Title: Rattus norvegicus Arfgap3, ADP-ribosylation factor GTPase-activating protein 3 [Q4KLN7]

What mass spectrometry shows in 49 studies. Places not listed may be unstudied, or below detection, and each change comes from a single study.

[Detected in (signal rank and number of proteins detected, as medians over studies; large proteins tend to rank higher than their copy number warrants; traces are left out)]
submandibular gland [#370 of 4700 (1 study)]
prostate [#610 of 3900 (1 study)]
PC12 cells [#740 of 3600 (3 studies, 670 to 2200)]
INS-1E cells [#1200 of 6300 (2 studies, 830 to 1500)]
INS-1 cells [#1200 of 5000 (1 study)]
neurointermediate lobe of pituitary [#1500 of 7400 (2 studies, 1200 to 1700)]
INS-1 832/13 cells [#1000 of 3200 (1 study)]
bone marrow mesenchymal stromal cells [#1700 of 7300 (1 study)]
spermatocytes [#1300 of 4300 (1 study)]
cardiomyocytes [#1500 of 5500 (1 study)]
NR8383 cells [#1600 of 6000 (1 study)]
C6 cells [#810 of 1300 (1 study)]
lateral septum [#1500 of 3800 (1 study)]
cultured neuronal cells [#2000 of 6300 (1 study)]
spermatids [#1700 of 4200 (1 study)]
spleen [#1400 of 2600 (1 study)]
liver [#1800 of 3400 (5 studies, 1400 to 1900)]
spinal cord [#2300 of 5500 (4 studies, 1400 to 3400)]
testis [#1700 of 2900 (3 studies, 1500 to 3100)]
medial prefrontal cortex [#2300 of 4500 (1 study)]
cortical neurons [#2400 of 4700 (1 study)]
trigeminal ganglion [#2500 of 4800 (1 study)]
primitive heart tube [#3000 of 7100 (1 study)]
cerebellar white matter [#2500 of 4900 (1 study)]
hippocampus [#3300 of 8000 (3 studies, 2800 to 3800)]
nucleus accumbens [#2800 of 5900 (2 studies, 2100 to 3500)]
heart primordium [#3100 of 7200 (1 study)]
RCS cells [#2100 of 3400 (1 study)]
frontal cortex [#2800 of 5800 (2 studies, 2400 to 3300)]
cerebellum molecular layer [#2800 of 5100 (1 study)]
kidney tubules [#3100 of 5900 (1 study)]
medial amygdala [#2800 of 4500 (1 study)]
kidney [#3300 of 6200 (4 studies, 1600 to 4000)]
lung [#3100 of 5100 (3 studies, 1500 to 3300)]
glomerulus [#3700 of 6200 (1 study)]
heart [#3900 of 6500 (2 studies, 3600 to 4200)]

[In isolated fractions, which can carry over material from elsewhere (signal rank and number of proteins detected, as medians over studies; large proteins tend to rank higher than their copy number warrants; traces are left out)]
INS-1E cells, membranes [#1200 of 9300 (1 study)]
INS-1E cells, nucleus [#2200 of 9300 (1 study)]

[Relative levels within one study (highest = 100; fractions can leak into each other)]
fractions of INS-1E cells: membranes 100, whole 74, nucleus 39, cytoplasm 22

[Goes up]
doxorubicin vs saline [hearts of young Sprague-Dawley rats, males and females pooled]: 2.4-fold (n=6)

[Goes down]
7-day myotubes vs undifferentiated myoblasts [membrane-enriched fraction of rat L6 myoblast cell line differentiated into myotubes]: 1.3-fold (n=3)

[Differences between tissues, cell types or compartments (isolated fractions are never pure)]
defect callus with scaffold vs contralateral bone, non-diabetic rats, 21 days [femoral bone tissue of rats]: 1.8-fold higher (n=4)
defect callus with scaffold vs contralateral bone, diabetic rats, 21 days [femoral bone tissue of rats]: 2-fold higher (n=4)
cytoplasm vs total lysate [Rattus norvegicus INS-1E cells]: 4.1-fold lower (n=3)

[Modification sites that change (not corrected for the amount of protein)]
S242 phosphorylation (Q4KLN7): DNP vs untreated [differentiated rat L6 myotubes]: 2.8-fold lower (n=4)
S242 phosphorylation (Q4KLN7): aripiprazole vs untreated [differentiated rat L6 myotubes]: 3-fold lower (n=4)
S332 phosphorylation (Q4KLN7): hyperosmotic stress vs untreated [differentiated rat L6 myotubes]: 1.7-fold higher (n=3)
S467 phosphorylation (Q4KLN7): thapsigargin vs untreated [differentiated rat L6 myotubes]: 2.9-fold higher (n=4)